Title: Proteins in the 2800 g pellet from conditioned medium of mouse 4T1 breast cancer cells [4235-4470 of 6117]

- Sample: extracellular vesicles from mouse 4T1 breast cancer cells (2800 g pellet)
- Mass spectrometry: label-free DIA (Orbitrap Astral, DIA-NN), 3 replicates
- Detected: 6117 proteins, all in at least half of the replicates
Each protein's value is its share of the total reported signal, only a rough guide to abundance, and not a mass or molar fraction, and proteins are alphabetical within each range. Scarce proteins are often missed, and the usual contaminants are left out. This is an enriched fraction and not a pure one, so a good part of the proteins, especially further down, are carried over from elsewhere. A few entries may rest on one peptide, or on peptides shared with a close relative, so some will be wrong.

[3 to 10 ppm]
- Acad11 Acyl-CoA dehydrogenase family member 11 [Q80XL6] — usual location: peroxisome and mitochondrion
- Acap1 Arf-GAP with coiled-coil, ANK repeat and PH domain-containing protein 1 [Q8K2H4] — usual location: recycling endosome membrane
- Aifm2 Ferroptosis suppressor protein 1 [Q8BUE4] — usual location: lipid droplet and cell membrane
- Akap8l A-kinase anchor protein 8-like [Q9R0L7] — usual location: nucleus and pml body
- Aktip AKT-interacting protein [Q64362] — usual location: cytoplasm and cell membrane
- Amacr Alpha-methylacyl-CoA racemase [O09174] — usual location: peroxisome and mitochondrion
- Apip Methylthioribulose-1-phosphate dehydratase [Q9WVQ5] — usual location: cytoplasm
- Arhgap10 Rho GTPase-activating protein 10 [Q6Y5D8] — usual location: cytoplasm and perinuclear region
- Arhgap32 Rho GTPase-activating protein 32 [Q811P8] — usual location: postsynaptic density and cell projection
- Arhgef5 Rho guanine nucleotide exchange factor 5 [E9Q7D5] — usual location: nucleus and cytoplasm
- Arid1a AT-rich interactive domain-containing protein 1A [A2BH40] — usual location: nucleus
- Aspscr1 Tether containing UBX domain for GLUT4 [Q8VBT9] — usual location: endomembrane system and endoplasmic reticulum
- Atg16l1 Autophagy-related protein 16-1 [Q8C0J2] — usual location: cytoplasm and preautophagosomal structure membrane
- Avl9 Late secretory pathway protein AVL9 homolog [Q80U56] — usual location: recycling endosome and membrane
- B3galt4 Beta-1,3-galactosyltransferase 4 [Q9Z0F0] — usual location: Golgi
- B4galt3 Beta-1,4-galactosyltransferase 3 [Q91YY2] — usual location: Golgi
- Bace2 Beta-secretase 2 [Q9JL18] — usual location: cell membrane and Golgi
- Bag1 BAG family molecular chaperone regulator 1 [Q60739] — usual location: nucleus and cytoplasm
- Baz1b Tyrosine-protein kinase BAZ1B [Q9Z277] — usual location: nucleus
- Bcas3 BCAS3 microtubule associated cell migration factor [Q8CCN5] — usual location: nucleus and cytoplasm
- Casp7 Caspase-7 [P97864] — usual location: cytoplasm and cytosol
- Ccdc124 Coiled-coil domain-containing protein 124 [Q9D8X2] — usual location: cytoplasm and cytoskeleton
- Cdca8 Borealin [Q8BHX3] — usual location: nucleus and nucleolus
- Cdk17 Cyclin-dependent kinase 17 [Q8K0D0]
- Chkb Choline/ethanolamine kinase [O55229]
- Cip2a Protein CIP2A [Q8BWY9] — usual location: cytoplasm and chromosome
- Ckb Creatine kinase B-type [Q04447] — usual location: cytoplasm and cytosol
- Cln5 Bis(monoacylglycero)phosphate synthase CLN5 [Q3UMW8] — usual location: lysosome and membrane
- Cmas N-acylneuraminate cytidylyltransferase [Q99KK2] — usual location: nucleus
- Cmtr1 Cap-specific mRNA (nucleoside-2'-O-)-methyltransferase 1 [Q9DBC3] — usual location: nucleus
- Cnot6l CCR4-NOT transcription complex subunit 6-like [Q8VEG6] — usual location: cytoplasm and nucleus
- Col6a1 Collagen alpha-1(VI) chain [Q04857] — usual location: secreted and extracellular space
- Cops7b COP9 signalosome complex subunit 7b [Q8BV13] — usual location: cytoplasm and nucleus
- Coq2 4-hydroxybenzoate polyprenyltransferase, mitochondrial [Q66JT7] — usual location: mitochondrion
- Coq8b Atypical kinase COQ8B, mitochondrial [Q566J8] — usual location: mitochondrion and cytoplasm
- Cox11 Cytochrome c oxidase assembly protein COX11, mitochondrial [Q6P8I6] — usual location: mitochondrion
- Cpped1 Serine/threonine-protein phosphatase CPPED1 [Q8BFS6] — usual location: cytoplasm
- Crls1 Cardiolipin synthase (CMP-forming) [Q80ZM8] — usual location: mitochondrion
- Ctdspl CTD small phosphatase-like protein [P58465] — usual location: nucleus
- Cttnbp2nl CTTNBP2 N-terminal-like protein [Q99LJ0] — usual location: cell projection and lamellipodium
- Cwf19l1 CWF19-like protein 1 [Q8CI33]
- Cyb561a3 Lysosomal membrane ascorbate-dependent ferrireductase CYB561A3 [Q6P1H1] — usual location: late endosome membrane and lysosome
- Cyria CYFIP-related Rac1 interactor A [Q8BHZ0] — usual location: membrane
- Ddb2 DNA damage-binding protein 2 [Q99J79] — usual location: nucleus and chromosome
- Ddx10 Probable ATP-dependent RNA helicase DDX10 [Q80Y44] — usual location: cytoplasm and nucleus
- Ddx27 Probable ATP-dependent RNA helicase DDX27 [Q921N6] — usual location: nucleus and nucleolus
- Dennd10 DENN domain-containing protein 10 [Q9D8N2] — usual location: late endosome
- Dguok Deoxyguanosine kinase, mitochondrial [Q9QX60] — usual location: mitochondrion and cytoplasm
- Dhx36 ATP-dependent DNA/RNA helicase DHX36 [Q8VHK9] — usual location: nucleus and cytoplasm
- Dmac2 Distal membrane-arm assembly complex protein 2 [Q9D7K5] — usual location: mitochondrion
- Dnajc25 DnaJ homolog subfamily C member 25 [A2ALW5] — usual location: membrane
- Dnmt1 DNA (cytosine-5)-methyltransferase 1 [P13864] — usual location: nucleus and cytoplasm
- Dop1a Protein DOP1A [Q8BL99] — usual location: Golgi
- Ears2 Nondiscriminating glutamyl-tRNA synthetase EARS2, mitochondrial [Q9CXJ1] — usual location: mitochondrion
- Ebna1bp2 Probable rRNA-processing protein EBP2 [Q9D903] — usual location: nucleus and nucleolus
- Efnb2 Ephrin-B2 [P52800] — usual location: cell membrane and cell junction
- Eif4e2 Eukaryotic translation initiation factor 4E type 2 [Q8BMB3] — usual location: cytoplasm and p-body
- Ercc6l DNA excision repair protein ERCC-6-like [Q8BHK9] — usual location: chromosome and centromere
- F13a1 Coagulation factor XIII A chain [Q8BH61] — usual location: cytoplasm and secreted
- Fam185a Protein FAM185A [Q7TPD2]
- Fbxl15 F-box/LRR-repeat protein 15 [Q91W61] — usual location: cytoplasm
- Fgfr1op2 FGFR1 oncogene partner 2 homolog [Q9CRA9] — usual location: cytoplasm
- Fhod1 FH1/FH2 domain-containing protein 1 [Q6P9Q4] — usual location: cytoplasm and cytosol
- Fktn Ribitol-5-phosphate transferase FKTN [Q8R507] — usual location: Golgi and cytoplasm
- Fmnl1 Formin-like protein 1 [Q9JL26] — usual location: cytoplasm and cell membrane
- Ftsj3 pre-rRNA 2'-O-ribose RNA methyltransferase FTSJ3 [Q9DBE9] — usual location: nucleus and nucleolus
- Fyco1 FYVE and coiled-coil domain-containing protein 1 [Q8VDC1] — usual location: cytoplasmic vesicle and autophagosome
- Fyn Tyrosine-protein kinase Fyn [P39688] — usual location: cytoplasm and nucleus
- Gbf1 Golgi-specific brefeldin A-resistance guanine nucleotide exchange factor 1 [Q6DFZ1] — usual location: Golgi and endoplasmic reticulum
- Get4 Golgi to ER traffic protein 4 homolog [Q9D1H7] — usual location: cytoplasm and cytosol
- Gfap Glial fibrillary acidic protein [P03995] — usual location: cytoplasm
- Gfod1 Glucose-fructose oxidoreductase domain-containing protein 1 [Q3UHD2] — usual location: secreted
- Gsta1 Glutathione S-transferase A1 [P13745]
- Gstz1 Maleylacetoacetate isomerase [Q9WVL0] — usual location: cytoplasm
- Gtf2b Transcription initiation factor IIB [P62915] — usual location: nucleus and chromosome
- Gtpbp6 Putative GTP-binding protein 6 [Q3U6U5]
- Gtpbp8 GTP-binding protein 8 [Q9CY28]
- Hdac2 Histone deacetylase 2 [P70288] — usual location: nucleus and cytoplasm
- Higd2a HIG1 domain family member 2A [Q9CQJ1] — usual location: mitochondrion
- Hpf1 Histone PARylation factor 1 [Q8CFE2] — usual location: chromosome and nucleus
- Hs3st1 Heparan sulfate glucosamine 3-O-sulfotransferase 1 [O35310] — usual location: Golgi
- Hycc1 Hyccin [Q6P9N1] — usual location: cytoplasm and cytosol
- Iba57 Iron-sulfur cluster assembly factor IBA57, mitochondrial [Q8CAK1] — usual location: mitochondrion
- Igfbp4 Insulin-like growth factor-binding protein 4 [P47879] — usual location: secreted
- Il1r1 Interleukin-1 receptor type 1 [P13504] — usual location: membrane and cell membrane
- Il23a Interleukin-23 subunit alpha [Q9EQ14] — usual location: secreted
- Ipo11 Importin-11 [Q8K2V6] — usual location: cytoplasm and nucleus
- Ipo8 Importin-8 [Q7TMY7] — usual location: cytoplasm and nucleus
- Irgq Immunity-related GTPase family Q protein [Q8VIM9] — usual location: lysosome and cytoplasmic vesicle
- Itga8 Integrin alpha-8 [A2ARA8] — usual location: membrane and cell membrane
- Itpr2 Inositol 1,4,5-trisphosphate-gated calcium channel ITPR2 [Q9Z329] — usual location: endoplasmic reticulum and cytoplasmic vesicle
- Itprid2 Protein ITPRID2 [Q922B9] — usual location: cytoplasm
- Iws1 Protein IWS1 homolog [Q8C1D8] — usual location: nucleus
- Jak2 Tyrosine-protein kinase JAK2 [Q62120] — usual location: endomembrane system and cytoplasm
- Kbtbd2 Kelch repeat and BTB domain-containing protein 2 [G3X9X1]
- Kctd10 BTB/POZ domain-containing adapter for CUL3-mediated RhoA degradation protein 3 [Q922M3] — usual location: nucleus
- Kif4 Chromosome-associated kinesin KIF4 [P33174] — usual location: nucleus and chromosome
- Kifap3 Kinesin-associated protein 3 [P70188]
- Kifbp KIF-binding protein [Q6ZPU9] — usual location: cytoplasm and cytoskeleton
- Kin DNA/RNA-binding protein KIN17 [Q8K339] — usual location: nucleus and cytoplasm
- Leprotl1 Leptin receptor overlapping transcript-like 1 [Q9CQ74] — usual location: membrane
- Letmd1 LETM1 domain-containing protein 1 [Q924L1] — usual location: mitochondrion and nucleus
- Lgr4 Leucine-rich repeat-containing G-protein coupled receptor 4 [A2ARI4] — usual location: cell membrane
- Lsm1 U6 snRNA-associated Sm-like protein LSm1 [Q8VC85] — usual location: cytoplasm and p-body
- Lyrm7 Complex III assembly factor LYRM7 [Q9DA03] — usual location: mitochondrion
- Lzic Protein LZIC [Q8K3C3]
- Lztfl1 Leucine zipper transcription factor-like protein 1 [Q9JHQ5] — usual location: cytoplasm
- Map4k5 Mitogen-activated protein kinase kinase kinase kinase 5 [Q8BPM2] — usual location: cytoplasm
- Map7 Ensconsin [O88735] — usual location: cytoplasm and perinuclear region
- Med15 Mediator of RNA polymerase II transcription subunit 15 [Q924H2] — usual location: cytoplasm and nucleus
- Med27 Mediator of RNA polymerase II transcription subunit 27 [Q9DB40] — usual location: nucleus
- Med30 Mediator of RNA polymerase II transcription subunit 30 [Q9CQI9] — usual location: nucleus
- Metap1d Methionine aminopeptidase 1D, mitochondrial [Q9CPW9] — usual location: mitochondrion
- Mettl1 tRNA (guanine-N(7)-)-methyltransferase [Q9Z120] — usual location: nucleus
- Mettl17 Ribosome assembly protein METTL17, mitochondrial [Q3U2U7] — usual location: mitochondrion
- Mfap3 Microfibril-associated glycoprotein 3 [Q922T2] — usual location: cell membrane
- Mfsd14b Hippocampus abundant transcript-like protein 1 [Q8CIA9] — usual location: membrane
- Micall1 MICAL-like protein 1 [Q8BGT6] — usual location: recycling endosome membrane and late endosome membrane
- Mrps18a Large ribosomal subunit protein mL66 [Q99N85] — usual location: mitochondrion
- Mta3 Metastasis-associated protein MTA3 [Q924K8] — usual location: nucleus and cytoplasm
- Mterf3 Transcription termination factor 3, mitochondrial [Q8R3J4] — usual location: mitochondrion
- Mtmr10 Myotubularin-related protein 10 [Q7TPM9]
- Mvk Mevalonate kinase [Q9R008] — usual location: cytoplasm and peroxisome
- Necap1 Adaptin ear-binding coat-associated protein 1 [Q9CR95] — usual location: cytoplasmic vesicle and clathrin-coated vesicle membrane
- Nelfcd Negative elongation factor D [Q922L6] — usual location: nucleus
- Nemf Ribosome quality control complex subunit NEMF [Q8CCP0] — usual location: cytoplasm and cytosol
- Neo1 Neogenin [P97798] — usual location: cell membrane
- Nfkbib NF-kappa-B inhibitor beta [Q60778] — usual location: cytoplasm and nucleus
- Ngdn Neuroguidin [Q9DB96] — usual location: nucleus and nucleolus
- Nmral1 NmrA-like family domain-containing protein 1 [Q8K2T1] — usual location: cytoplasm and perinuclear region
- Notch3 Neurogenic locus notch homolog protein 3 [Q61982] — usual location: cell membrane and nucleus
- Nsa2 Ribosome biogenesis protein NSA2 homolog [Q9CR47] — usual location: nucleus and nucleolus
- Nt5c3b 7-methylguanosine phosphate-specific 5'-nucleotidase [Q3UFY7] — usual location: cytoplasm
- Ntpcr Cancer-related nucleoside-triphosphatase homolog [Q9CQA9]
- Nup153 Nuclear pore complex protein Nup153 [E9Q3G8] — usual location: nucleus and nuclear pore complex
- Ocrl Inositol polyphosphate 5-phosphatase OCRL [Q6NVF0] — usual location: cytoplasmic vesicle and phagosome membrane
- Pcnp PEST proteolytic signal-containing nuclear protein [Q6P8I4] — usual location: nucleus
- Pdlim2 PDZ and LIM domain protein 2 [Q8R1G6] — usual location: cytoplasm and cytoskeleton
- Pet100 Protein PET100 homolog, mitochondrial [P0DJE0] — usual location: membrane and mitochondrion
- Pgap3 GPI-specific phospholipase A2-like PGAP3 [A2A559] — usual location: Golgi
- Pggt1b Geranylgeranyl transferase type-1 subunit beta [Q8BUY9]
- Phyhd1 Phytanoyl-CoA dioxygenase domain-containing protein 1 [Q9DB26]
- Pik3ca Phosphatidylinositol 4,5-bisphosphate 3-kinase catalytic subunit alpha isoform [P42337]
- Pik3r4 Phosphoinositide 3-kinase regulatory subunit 4 [Q8VD65] — usual location: late endosome and cytoplasmic vesicle
- Pin4 Peptidyl-prolyl cis-trans isomerase NIMA-interacting 4 [Q9CWW6] — usual location: nucleus and nucleolus
- Pitpnc1 Cytoplasmic phosphatidylinositol transfer protein 1 [Q8K4R4] — usual location: cytoplasm and nucleus
- Pitpnm1 Membrane-associated phosphatidylinositol transfer protein 1 [O35954] — usual location: cytoplasm and Golgi
- Plekhg3 Pleckstrin homology domain-containing family G member 3 [Q4VAC9] — usual location: cytoplasm and cytoskeleton
- Pls1 Plastin-1 [Q3V0K9] — usual location: cytoplasm and cell projection
- Pnkp Bifunctional polynucleotide phosphatase/kinase [Q9JLV6] — usual location: nucleus
- Pold2 DNA polymerase delta subunit 2 [O35654] — usual location: nucleus
- Polrmt DNA-directed RNA polymerase, mitochondrial [Q8BKF1] — usual location: mitochondrion
- Pptc7 Protein phosphatase PTC7 homolog [Q6NVE9] — usual location: mitochondrion
- Prelid1 PRELI domain-containing protein 1, mitochondrial [Q8R107] — usual location: mitochondrion
- Prkag2 5'-AMP-activated protein kinase subunit gamma-2 [Q91WG5]
- Prmt7 Protein arginine N-methyltransferase 7 [Q922X9] — usual location: cytoplasm and cytosol
- Ptrhd1 Putative peptidyl-tRNA hydrolase PTRHD1 [D3Z4S3]
- Pum2 Pumilio homolog 2 [Q80U58] — usual location: cytoplasm and cytoplasmic granule
- Pum3 Pumilio homolog 3 [Q8BKS9] — usual location: nucleus and nucleolus
- Pus1 Pseudouridylate synthase 1 homolog [Q9WU56] — usual location: nucleus and cytoplasm
- Rab22a Ras-related protein Rab-22A [P35285] — usual location: endosome membrane and cell membrane
- Rabep1 Rab GTPase-binding effector protein 1 [O35551] — usual location: cytoplasm and early endosome
- Rabgef1 Rab5 GDP/GTP exchange factor [Q9JM13] — usual location: cytoplasm and early endosome
- Rasa3 Ras GTPase-activating protein 3 [Q60790]
- Rbm5 RNA-binding protein 5 [Q91YE7] — usual location: nucleus
- Rbm8a RNA-binding protein 8A [Q9CWZ3] — usual location: nucleus and cytoplasm
- Rcl1 RNA 3'-terminal phosphate cyclase-like protein [Q9JJT0] — usual location: nucleus and nucleolus
- Rela Transcription factor p65 [Q04207] — usual location: nucleus and cytoplasm
- Relch RAB11-binding protein RELCH [Q148V7] — usual location: recycling endosome and Golgi
- Rfc3 Replication factor C subunit 3 [Q8R323] — usual location: nucleus
- Rfk Riboflavin kinase [Q8CFV9] — usual location: cytoplasm
- Rhobtb3 Rho-related BTB domain-containing protein 3 [Q9CTN4] — usual location: Golgi
- Rin3 Ras and Rab interactor 3 [P59729] — usual location: cytoplasm and cytoplasmic vesicle
- Rnf20 E3 ubiquitin-protein ligase BRE1A [Q5DTM8] — usual location: nucleus
- Rnf7 RING-box protein 2 [Q9WTZ1] — usual location: cytoplasm and nucleus
- Rpap1 RNA polymerase II-associated protein 1 [Q80TE0] — usual location: nucleus
- Rprd2 Regulation of nuclear pre-mRNA domain-containing protein 2 [Q6NXI6]
- Rps6ka1 Ribosomal protein S6 kinase alpha-1 [P18653] — usual location: nucleus and cytoplasm
- Rrm2b Ribonucleoside-diphosphate reductase subunit M2 B [Q6PEE3] — usual location: cytoplasm and nucleus
- Rrp15 RRP15-like protein [Q9CYX7]
- RtcA RNA 3'-terminal phosphate cyclase [Q9D7H3] — usual location: nucleus and nucleoplasm
- Scara5 Scavenger receptor class A member 5 [Q8K299] — usual location: cell membrane
- Scfd2 Sec1 family domain-containing protein 2 [Q8BTY8]
- Sema3e Semaphorin-3E [P70275] — usual location: secreted
- Sh3pxd2b SH3 and PX domain-containing protein 2B [A2AAY5] — usual location: cytoplasm and cell projection
- Sipa1 Signal-induced proliferation-associated protein 1 [P46062] — usual location: nucleus and cytoplasm
- Slc25a19 Mitochondrial thiamine pyrophosphate carrier [Q9DAM5] — usual location: mitochondrion
- Slc2a9 Solute carrier family 2, facilitated glucose transporter member 9 [Q3T9X0] — usual location: basolateral cell membrane and apical cell membrane
- Slc31a2 Protein SLC31A2 [Q9CPU9] — usual location: membrane and cytoplasmic vesicle membrane
- Slc35c2 Solute carrier family 35 member C2 [Q8VCX2] — usual location: Golgi and endoplasmic reticulum
- Smap2 Stromal membrane-associated protein 2 [Q7TN29] — usual location: cytoplasm
- Smn1 Survival motor neuron protein [P97801] — usual location: nucleus and gem
- Sos1 Son of sevenless homolog 1 [Q62245]
- Spryd4 SPRY domain-containing protein 4 [Q91WK1]
- Stag1 Cohesin subunit SA-1 [Q9D3E6] — usual location: nucleus and chromosome
- Strbp Spermatid perinuclear RNA-binding protein [Q91WM1] — usual location: cytoplasm and cytoskeleton
- Sumf2 Inactive C-alpha-formylglycine-generating enzyme 2 [Q8BPG6] — usual location: endoplasmic reticulum
- Supt5h Transcription elongation factor SPT5 [O55201] — usual location: nucleus
- Synj1 Synaptojanin-1 [Q8CHC4] — usual location: cytoplasm and perinuclear region
- Tab1 TGF-beta-activated kinase 1 and MAP3K7-binding protein 1 [Q8CF89] — usual location: cytoplasm and cytosol
- Tcof1 Treacle protein [O08784] — usual location: nucleus and nucleolus
- Tgfbr1 TGF-beta receptor type-1 [Q64729] — usual location: cell membrane and cell junction
- Tgoln1 Trans-Golgi network integral membrane protein 1 [Q62313] — usual location: cell membrane and Golgi
- Tjap1 Tight junction-associated protein 1 [Q9DCD5] — usual location: Golgi and cell junction
- Tk2 Thymidine kinase 2, mitochondrial [Q9R088] — usual location: mitochondrion
- Tlr6 Toll-like receptor 6 [Q9EPW9] — usual location: cell membrane and cytoplasmic vesicle
- Tma7 Translation machinery-associated protein 7 [Q8K003]
- Tmem184b Transmembrane protein 184B [Q8BG09] — usual location: membrane
- Tmem248 Transmembrane protein 248 [Q3TBN1] — usual location: membrane
- Tpm2 Tropomyosin beta chain [P58774] — usual location: cytoplasm and cytoskeleton
- Traf2 TNF receptor-associated factor 2 [P39429] — usual location: cytoplasm
- Trim3 Tripartite motif-containing protein 3 [Q9R1R2] — usual location: cytoplasm and early endosome
- Trim32 E3 ubiquitin-protein ligase TRIM32 [Q8CH72] — usual location: cytoplasm
- Trio Triple functional domain protein [Q0KL02] — usual location: cytoplasm and cell projection
- Trmt10c tRNA methyltransferase 10 homolog C [Q3UFY8] — usual location: mitochondrion
- Tsc22d4 TSC22 domain family protein 4 [Q9EQN3] — usual location: nucleus and cytoplasm
- Txn2 Thioredoxin, mitochondrial [P97493] — usual location: mitochondrion
- Uba5 Ubiquitin-like modifier-activating enzyme 5 [Q8VE47] — usual location: cytoplasm and nucleus
- Ube2v2 Ubiquitin-conjugating enzyme E2 variant 2 [Q9D2M8]
- Ube4b Ubiquitin conjugation factor E4 B [Q9ES00] — usual location: cytoplasm and nucleus
- Ubqln4 Ubiquilin-4 [Q99NB8] — usual location: nucleus and cytoplasm
- Uck2 Uridine-cytidine kinase 2 [Q99PM9]
- Usp39 Ubiquitin carboxyl-terminal hydrolase 39 [Q3TIX9] — usual location: nucleus
- Usp48 Ubiquitin carboxyl-terminal hydrolase 48 [Q3V0C5] — usual location: cytoplasm and nucleus
- Vps11 Vacuolar protein sorting-associated protein 11 homolog [Q91W86] — usual location: late endosome membrane and lysosome
- Vps28 Vacuolar protein sorting-associated protein 28 homolog [Q9D1C8] — usual location: cell membrane and late endosome membrane
- Vps52 Vacuolar protein sorting-associated protein 52 homolog [Q8C754] — usual location: Golgi and endosome membrane
- Wdr46 WD repeat-containing protein 46 [Q9Z0H1] — usual location: nucleus and nucleolus
- Wdr74 WD repeat-containing protein 74 [Q8VCG3] — usual location: nucleus and nucleolus
- Wdr89 WD repeat-containing protein 89 [Q9D0R9]
- Xpo5 Exportin-5 [Q924C1] — usual location: nucleus and cytoplasm
- Zdhhc5 Palmitoyltransferase ZDHHC5 [Q8VDZ4] — usual location: cell membrane
- Zdhhc9 Palmitoyltransferase ZDHHC9 [P59268] — usual location: endoplasmic reticulum and Golgi
- Zfp36l2 mRNA decay activator protein ZFP36L2 [P23949] — usual location: nucleus and cytoplasm
- Zng1 Zinc-regulated GTPase metalloprotein activator 1 [Q8VEH6] — usual location: nucleus
- Zswim8 Zinc finger SWIM domain-containing protein 8 [Q3UHH1] — usual location: cytoplasm and cytosol